**Zymomonas mobilis rplN – Large ribosomal subunit protein uL14**

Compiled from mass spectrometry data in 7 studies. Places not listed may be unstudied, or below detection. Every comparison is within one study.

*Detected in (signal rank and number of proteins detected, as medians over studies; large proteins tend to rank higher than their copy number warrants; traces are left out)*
  cultured cells  rank 78 of 1500 (7 studies, 62 to 130)

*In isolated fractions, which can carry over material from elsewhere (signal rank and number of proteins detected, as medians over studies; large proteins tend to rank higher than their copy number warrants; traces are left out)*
  cultured cells, culture medium  rank 160 of 1200 (1 study)

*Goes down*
  cellobiose-adapted growth vs glucose growth — cell pellets of Zymomonas mobilis ZM4 expressing Caulobacter crescentus glycosyl hydrolase GH3 — 1.9-fold (n=3)
  cellobiose-adapted growth vs glucose growth — extracellular fraction (culture supernatant) of Zymomonas mobilis ZM4 expressing Caulobacter crescentus glycosyl hydrolase GH3 — 2.3-fold (n=3)